Mus musculus Atp5mk, ATP synthase F(0) complex subunit k, mitochondrial (entries 1 to 206 of 413)

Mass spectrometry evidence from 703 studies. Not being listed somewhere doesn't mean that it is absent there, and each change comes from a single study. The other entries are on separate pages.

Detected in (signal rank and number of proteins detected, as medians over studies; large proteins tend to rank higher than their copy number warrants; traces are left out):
liver-recruited macrophages	rank 100 of 4600 (1 study)
peritoneal macrophages	rank 200 of 6800 (1 study)
splenic red pulp macrophages	rank 190 of 6400 (1 study)
cardiac outflow tract	rank 210 of 6200 (1 study)
right ventricle	rank 200 of 4800 (4 studies, 110 to 540)
hematopoietic progenitor cells	rank 270 of 6600 (1 study)
pancreatic epithelial cells	rank 240 of 5400 (1 study)
Neuro-2a cells	rank 210 of 3500 (3 studies, 140 to 2300)
left ventricle	rank 250 of 4700 (6 studies, 100 to 1000)
pancreatic cancer organoids	rank 270 of 5100 (1 study)
cone photoreceptors	rank 130 of 1100 (1 study)
sperm	rank 250 of 4200 (3 studies, 150 to 1600)
cardiomyocytes	rank 230 of 3400 (4 studies, 98 to 390)
heart infarct border zone	rank 240 of 2900 (1 study)
soleus muscle	rank 260 of 3500 (8 studies, middle half 210 to 320)
intestinal epithelial cells	rank 380 of 7300 (1 study)
hypothalamus	rank 350 of 6000 (7 studies, 180 to 2100)
hepatoma cells	rank 420 of 8600 (1 study)
heart	rank 270 of 3400 (34 studies, middle half 150 to 400)
somatosensory cortex	rank 76 of 250 (1 study)
cultured microglia	rank 430 of 7000 (1 study)
pancreas	rank 450 of 7400 (2 studies, 440 to 460)
kidney tubules	rank 410 of 6100 (2 studies, 370 to 450)
skeletal muscle fibers	rank 210 of 1500 (3 studies, 130 to 280)
pancreatic cancer cells	rank 460 of 7100 (1 study)
intestine	rank 480 of 7600 (3 studies, 340 to 980)
left atrium	rank 410 of 5300 (2 studies, 110 to 710)
hepatocytes	rank 350 of 3900 (5 studies, 240 to 4300)
right atrium	rank 440 of 5500 (2 studies, 110 to 770)
stomach	rank 530 of 7700 (3 studies, 500 to 710)
tibialis anterior muscle	rank 260 of 1900 (4 studies, 220 to 590)
Hoxb8-derived macrophages	rank 450 of 5100 (2 studies, 360 to 540)
diaphragm	rank 490 of 6100 (1 study)
prostate	rank 350 of 3100 (2 studies, 300 to 410)
primary hepatocytes	rank 450 of 4900 (2 studies, 430 to 470)
orthotopic ovarian tumor	rank 200 of 930 (1 study)
brain endothelial cells	rank 460 of 4900 (4 studies, 200 to 860)
C2C12 myotubes	rank 410 of 3800 (3 studies, 340 to 1300)
oocytes and preimplantation embryos	rank 350 of 2600 (1 study)
gonadal white adipocytes	rank 600 of 7600 (1 study)
gastrocnemius muscle	rank 350 of 2300 (8 studies, middle half 230 to 530)
kidney	rank 520 of 5100 (25 studies, middle half 300 to 720)
γδT17 cells	rank 570 of 6100 (1 study)
brown adipose tissue	rank 480 of 4300 (9 studies, middle half 360 to 670)
marginal zone B cells	rank 520 of 4900 (1 study)
splenic marginal zone B cells	rank 520 of 4900 (1 study)
intestinal smooth muscle	rank 240 of 960 (1 study)
neuroblastoma tumor	rank 700 of 8200 (2 studies, 690 to 720)
quadriceps muscle	rank 440 of 3100 (3 studies, 210 to 1500)
MIN6 cells	rank 720 of 8300 (1 study)
intestinal villus	rank 260 of 1000 (1 study)
heart left ventricle	rank 430 of 2900 (7 studies, 320 to 1100)
circle of Willis	rank 520 of 4000 (1 study)
Hepa 1-6 cells	rank 750 of 7800 (1 study)
skeletal muscle	rank 480 of 3200 (17 studies, middle half 220 to 870)
visceral adipose tissue	rank 800 of 8700 (1 study)
macrophages	rank 650 of 5500 (2 studies, 390 to 910)
immortalized bone marrow-derived macrophages	rank 530 of 3500 (3 studies, 520 to 2500)
small intestine epithelium	rank 600 of 4200 (2 studies, 570 to 620)
superior mesenteric artery	rank 460 of 2400 (1 study)
dentate gyrus granule cell layer	rank 570 of 3700 (1 study)
cerebellum	rank 650 of 4800 (10 studies, middle half 290 to 1100)
brainstem	rank 550 of 3300 (1 study)
astrocytes	rank 790 of 6800 (2 studies, 72 to 1500)
spinal cord macrophages	rank 900 of 8400 (1 study)
small cell lung cancer cells	rank 750 of 5700 (1 study)
mixed forebrain culture	rank 570 of 3300 (1 study)
gastric epithelial cells	rank 680 of 4400 (1 study)
muscle-tendon junction	rank 610 of 3400 (1 study)
triceps brachii muscle	rank 470 of 2000 (1 study)
cortical GFP-negative cells	rank 680 of 3900 (2 studies, 410 to 960)
thymus	rank 980 of 7800 (3 studies, 360 to 1500)
BV-2 cells	rank 860 of 6000 (3 studies, 190 to 1300)
IMG microglial cells	rank 990 of 7700 (2 studies, 720 to 1300)
liver	rank 790 of 4800 (76 studies, middle half 440 to 1200)
microglia	rank 860 of 5600 (10 studies, middle half 420 to 1300)
intestinal organoids	rank 790 of 4600 (3 studies, 690 to 960)
fetal liver HSPCs	rank 720 of 3800 (1 study)
epididymal white adipose tissue	rank 920 of 6200 (3 studies, 900 to 980)
cortical cultures	rank 770 of 4200 (1 study)
blood myeloid cells	rank 920 of 6000 (1 study)
oocytes	rank 720 of 3600 (3 studies, 670 to 1700)
spinal cord	rank 700 of 3400 (4 studies, 450 to 1400)
aortic root	rank 610 of 2400 (1 study)
caudate putamen	rank 470 of 1500 (1 study)
rod photoreceptors	rank 400 of 1100 (1 study)
corpus callosum	rank 880 of 5100 (2 studies, 350 to 1400)
forebrain	rank 1100 of 7600 (1 study)
GT1-7 cells	rank 750 of 3700 (1 study)
hippocampal neurons	rank 1100 of 7300 (2 studies, 680 to 1400)
brain	rank 900 of 5300 (33 studies, middle half 620 to 1500)
striatum	rank 860 of 4700 (7 studies, 570 to 2600)
aorta	rank 840 of 4400 (3 studies, 560 to 1000)
cerebral cortex	rank 880 of 4800 (14 studies, middle half 440 to 1300)
granulosa cells	rank 720 of 3200 (1 study)
spleen	rank 1100 of 7000 (10 studies, middle half 700 to 2500)
hippocampus	rank 820 of 4100 (41 studies, middle half 450 to 1100)
CD8+ T cells	rank 1100 of 6700 (10 studies, middle half 480 to 2100)
primary neurons	rank 1300 of 9200 (1 study)
intestinal crypt (Paneth cell-enriched)	rank 420 of 1000 (1 study)
adipose tissue	rank 1100 of 6500 (1 study)
jejunum	rank 990 of 5400 (3 studies, 850 to 1100)
thoracic aorta	rank 1200 of 7900 (1 study)
lung	rank 1000 of 6000 (16 studies, middle half 770 to 1400)
B cells	rank 1100 of 6000 (1 study)
CD4+ T cells	rank 1200 of 7100 (7 studies, 400 to 3800)
spinal cord stem cell cultures	rank 960 of 4900 (1 study)
cortex	rank 690 of 2500 (3 studies, 290 to 870)
bone marrow stromal cells	rank 400 of 800 (1 study)
cortical neurons	rank 1000 of 5100 (8 studies, middle half 310 to 1500)
calvarial osteoblasts	rank 1000 of 4800 (1 study)
large intestine	rank 1200 of 7300 (1 study)
pluripotent stem cells	rank 1200 of 7000 (1 study)
cecal submucosal edema	rank 670 of 2100 (1 study)
pelvis	rank 1200 of 6100 (1 study)
peritoneal mast cells	rank 1000 of 4700 (1 study)
suprachiasmatic nucleus	rank 590 of 1500 (1 study)
kidney cortex	rank 630 of 1700 (2 studies, 380 to 890)
forearm bone	rank 1200 of 6400 (1 study)
bone marrow-derived dendritic cells	rank 780 of 2600 (1 study)
bone marrow-derived dendritic cells (Mus musculus with Murine coronavirus)	rank 780 of 2600 (1 study)
colon	rank 940 of 3700 (10 studies, middle half 730 to 1100)
embryonic fibroblasts	rank 1200 of 6400 (20 studies, middle half 970 to 1700)
nucleus accumbens	rank 670 of 1900 (3 studies, 530 to 1200)
kidney abscess (Mus musculus with Staphylococcus aureus)	rank 720 of 2100 (1 study)
ovary	rank 1300 of 6900 (2 studies, 950 to 1700)
blastocyst	rank 1000 of 4300 (4 studies, 720 to 2700)
medial forebrain bundle	rank 610 of 1500 (1 study)
glomerulus	rank 1000 of 4200 (5 studies, 450 to 2400)
AML12 cells	rank 1000 of 4100 (3 studies, 830 to 2000)
pancreatic islets	rank 1400 of 7000 (4 studies, 260 to 3800)
subcutaneous adipose tissue	rank 1300 of 6200 (2 studies, 650 to 1900)
rectus femoris muscle	rank 840 of 2700 (1 study)
muscle stem cells	rank 1200 of 5900 (2 studies, 600 to 1900)
Purkinje cells	rank 860 of 2600 (1 study)
motor cortex	rank 760 of 2100 (1 study)
mast cells	rank 1400 of 6600 (1 study)
abscess interface (Mus musculus with Staphylococcus aureus)	rank 790 of 2200 (1 study)
neural retina	rank 1300 of 6200 (2 studies, 1100 to 1600)
osteoclasts	rank 1000 of 3400 (1 study)
cecum	rank 1100 of 4200 (1 study)
head	rank 1300 of 5800 (1 study)
activated T cells	rank 840 of 2300 (1 study)
ileum	rank 700 of 1600 (3 studies, 490 to 1800)
ileum (Mus musculus with Schistosoma mansoni)	rank 580 of 1100 (1 study)
embryo	rank 1300 of 5400 (2 studies, 1200 to 1400)
MEF cells	rank 1300 of 5100 (1 study)
ventral mesencephalon	rank 700 of 1500 (1 study)
NIH-3T3 cells	rank 1400 of 5800 (4 studies, 210 to 3700)
Th2 cells	rank 1500 of 7100 (1 study)
Th17 cells	rank 1000 of 3100 (1 study)
EpH4 cells	rank 790 of 1800 (1 study)
Paneth cells (Mus musculus with Salmonella enterica)	rank 1300 of 4600 (1 study)
round spermatids	rank 1600 of 7000 (1 study)
olfactory bulb	rank 1100 of 3600 (3 studies, 980 to 3300)
retina	rank 1000 of 3100 (13 studies, middle half 340 to 1400)
ventral tegmental area	rank 1100 of 3200 (1 study)
spermatocytes	rank 1600 of 7000 (1 study)
dorsal root ganglion	rank 1800 of 8800 (2 studies, 1600 to 2000)
bone marrow-derived macrophages (Mus musculus with Mycobacterium avium)	rank 890 of 2100 (1 study)
embryonic stem cells	rank 1400 of 4900 (24 studies, middle half 1100 to 2000)
gonadal adipose tissue	rank 1600 of 6400 (1 study)
back skin	rank 1200 of 3600 (1 study)
pre-B cells	rank 1100 of 3000 (2 studies, 510 to 1600)
femur	rank 1600 of 6200 (1 study)
subcutaneous white adipose tissue	rank 1500 of 6100 (3 studies, 960 to 1700)
colon epithelial cells	rank 1400 of 4700 (3 studies, 430 to 2000)
pericytes	rank 1400 of 5000 (1 study)
back skin dermis	rank 860 of 1900 (1 study)
cortical cultures (Mus musculus with Human alphaherpesvirus 1)	rank 1300 of 4100 (1 study)
spleen B cells	rank 1500 of 5900 (2 studies, 1400 to 1700)
gastruloids	rank 1400 of 5000 (1 study)
dentate gyrus	rank 1200 of 3800 (2 studies, 590 to 1900)
Paneth cells	rank 1400 of 4600 (1 study)
small intestine	rank 1600 of 6000 (2 studies, 630 to 2600)
peritoneal exudate cells	rank 1400 of 4700 (1 study)
calvaria	rank 1400 of 4600 (1 study)
leukemia stem cells	rank 1600 of 6100 (2 studies, 1500 to 1800)
primary myoblasts	rank 1500 of 5000 (2 studies, 950 to 2000)
RAW264.7 cells	rank 1500 of 4900 (5 studies, 750 to 3400)
Pfa1 cells	rank 1300 of 4100 (1 study)
hippocampal slice culture	rank 890 of 1800 (1 study)
MutuDC cells	rank 1700 of 6400 (1 study)
kidney (Mus musculus with Mouse kidney parvovirus)	rank 980 of 2100 (1 study)
bone marrow-derived macrophages	rank 1400 of 4300 (8 studies, middle half 910 to 1900)
lung neutrophils	rank 1300 of 3800 (1 study)
reprogrammed hepatocytes	rank 1400 of 3800 (1 study)
intestinal crypts	rank 1400 of 3800 (2 studies, 170 to 2500)
spleen T cells	rank 1300 of 3300 (1 study)
preCFU-E bone marrow progenitors	rank 1500 of 4400 (1 study)
immortalized macrophages	rank 1300 of 3400 (2 studies, 680 to 2000)
cancer-associated fibroblasts	rank 1700 of 5500 (1 study)
bEnd.3 cells	rank 1700 of 5300 (2 studies, 910 to 2400)
medial prefrontal cortex	rank 1100 of 2400 (1 study)
cortico-hippocampal neurons	rank 1400 of 3800 (1 study)
3T3-L1 adipocytes	rank 1300 of 3000 (1 study)
activated B cells	rank 2000 of 7800 (2 studies, 1800 to 2300)
naive CD4+ T cells	rank 1300 of 3100 (1 study)
spermatogonia	rank 1800 of 5900 (2 studies, 1600 to 2000)
thalamus	rank 1700 of 5200 (2 studies, 570 to 2800)
LM3 cells	rank 1800 of 5800 (1 study)
Hoxb8 progenitor cells	rank 1600 of 4800 (1 study)
J774A.1 cells	rank 1900 of 5900 (1 study)
Pfa1 embryonic fibroblasts	rank 1300 of 2800 (1 study)
embryonic cerebral cortex	rank 1900 of 6200 (2 studies, 1700 to 2200)
distal colon	rank 1900 of 6000 (1 study)